# acrA Multidrug efflux pump subunit AcrA in Escherichia coli

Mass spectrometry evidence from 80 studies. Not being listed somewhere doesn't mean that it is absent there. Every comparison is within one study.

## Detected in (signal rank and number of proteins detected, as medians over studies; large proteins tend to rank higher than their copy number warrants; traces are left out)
• adhered cells | #91 of 950 (1 study)
• cultured cells (Escherichia coli with Piromyces finnis) | #200 of 1600 (1 study)
• cultured cells (Escherichia coli with Escherichia virus T7) | #360 of 2700 (1 study)
• biofilm | #320 of 2100 (2 studies, 220 to 430)
• cultured cells | #300 of 1600 (68 studies, middle half 230 to 390)
• cultured cells (Escherichia coli with Escherichia phage hildybeyeler) | #480 of 2400 (1 study)
• cultured cells (Escherichia coli with Eggerthella lenta) | #410 of 1300 (1 study)
• SNU-C5 cells (Homo sapiens with Escherichia coli) | #4000 of 9100 (1 study)

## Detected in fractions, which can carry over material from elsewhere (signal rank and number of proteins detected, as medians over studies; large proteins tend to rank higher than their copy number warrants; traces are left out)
• cultured cells, membrane vesicles, gradient fraction 6 | #32 of 2000 (1 study)
• cultured cells, membrane vesicles, gradient fraction 7 | #37 of 2000 (1 study)
• cultured cells, Tris/Triton X-100-soluble fraction | #27 of 820 (1 study)
• cultured cells, membrane vesicles, gradient fraction 5 | #48 of 2000 (1 study)
• cultured cells, membranes | #52 of 1600 (2 studies, 43 to 61)
• cultured cells, inclusion bodies | #44 of 1100 (1 study)
• cultured cells, membrane vesicles, gradient fraction 4 | #61 of 2000 (1 study)
• cultured cells, membrane vesicles, gradient fraction 8 | #67 of 2000 (1 study)
• cultured cells, membrane vesicles, gradient fraction 11 | #70 of 1900 (1 study)
• cultured cells, membrane vesicles, gradient fraction 3 | #71 of 1600 (1 study)
• cultured cells, membrane vesicles | #74 of 1500 (1 study)
• cultured cells, insoluble fraction | #96 of 2000 (2 studies, 80 to 110)
• cultured cells, 50S ribosomal particles | #66 of 860 (1 study)
• cultured cells, 20S particles | #79 of 1100 (1 study)
• cultured cells, 40S particles | #77 of 1000 (1 study)
• cultured cells, 30S ribosomal particles | #86 of 1000 (1 study)
• cultured cells, Tris/SDS-soluble fraction | #82 of 650 (1 study)
• cultured cells, cell surface | #130 of 700 (1 study)
• cultured cells, protein aggregates | #300 of 2400 (1 study)

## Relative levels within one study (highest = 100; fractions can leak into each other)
• fractions of cultured cells: Tris/Triton X-100-soluble fraction 100, Tris/SDS-soluble fraction 31, Tris-soluble fraction 1

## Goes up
• dnaKJ and lon deletion vs wild type, in Escherichia coli MG1655 cells grown in LB: 1.8-fold (n=2)
• editing-deficient IleRS vs wild-type IleRS, both with clpB deletion and valine added, in Escherichia coli K-12 cells: 1.6-fold (n=4)
• editing-deficient IleRS vs wild-type IleRS, both with clpB deletion and norvaline added, in Escherichia coli K-12 cells: 1.7-fold (n=4)
• norvaline added vs no addition, editing-deficient IleRS, in Escherichia coli K-12 cells: 1.6-fold (n=4)
• periplasmic hGH production (Hbp signal peptide) vs empty vector, in Escherichia coli W3110 Δrha cells carrying a rhamnose-inducible expression vector, grown in LB: 1.5-fold (n=3)
• 90 min outgrowth vs stationary phase (0 min), in Escherichia coli K-12 cells growing in LB: 2.7-fold (n=2)
• sdsR deletion vs wild type, in Escherichia coli K-12 MG1655 cells grown in Gutnick minimal medium and nitrogen-starved for 24 h: 1.3-fold (n=3)
• nitroxoline-resistant mutant M1 vs wild type, in Escherichia coli ATCC 25922 grown to early stationary phase in Mueller-Hinton broth: 2.1-fold (n=4)
• nitroxoline-resistant mutant M10 vs wild type, in Escherichia coli ATCC 25922 grown to early stationary phase in Mueller-Hinton broth: 2.5-fold (n=4)
• mnmA deletion vs wild type, in Escherichia coli BW25113 cells grown anaerobically in LB with nitrate: 1.5-fold (n=3)
• K4M-derived strains (cnFDH) vs K4e parent (psFDH), during mevalonate production, in formatotrophic engineered Escherichia coli strains carrying a mevalonate pathway plasmid, grown on formate and glucose: 2.9-fold (n=4)
• K4M* strain vs K4e parental strain, during mevalonate production, in engineered formatotrophic Escherichia coli K4 strains carrying the mevalonate pathway plasmid: 2.6-fold (n=4)
• evolved K4Me1 vs K4e parental strain, during mevalonate production, in engineered formatotrophic Escherichia coli K4 strains carrying the mevalonate pathway plasmid: 3.5-fold (n=4)
• evolved K4Me2 vs K4e parental strain, during mevalonate production, in engineered formatotrophic Escherichia coli K4 strains carrying the mevalonate pathway plasmid: 2.7-fold (n=4)
• K4M* strain vs K4e parental strain, in engineered formatotrophic Escherichia coli K4 strains: 2.9-fold (n=3); this study has 2 more such comparisons
• stationary phase (22 h) vs exponential phase (3 h), in Escherichia coli BLR(DE3) cells grown in Luria Bertani broth: 1.6-fold (n=5)
• tolC ybjP double deletion vs wild type, exponential phase, in Escherichia coli BW25113 cells grown in Mueller Hinton broth, exponential phase: 2.1-fold (n=3)
• EPEC-1 TirAA infection (2 h) vs uninfected, in human SNU-C5 colorectal cancer cells: 36-fold (n=2)

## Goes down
• exponential phase vs lag phase, in OOPS interphase (protein-RNA adducts) from UV-cross-linked Escherichia coli K-12 DH5α cells grown in M9LB medium: 1.3-fold (n=3)
• early stationary phase vs exponential phase, in OOPS interphase (protein-RNA adducts) from UV-cross-linked Escherichia coli K-12 DH5α cells grown in M9LB medium: 1.5-fold (n=3)

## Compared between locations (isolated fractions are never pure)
• Tris/Triton X-100-soluble fraction vs Tris-soluble fraction, in Escherichia coli K-12 MG1655 cells grown in LB to early stationary phase: 190-fold higher (n=3)
• Tris/SDS-soluble fraction vs Tris-soluble fraction, in Escherichia coli K-12 MG1655 cells grown in LB to early stationary phase: 35-fold higher (n=3)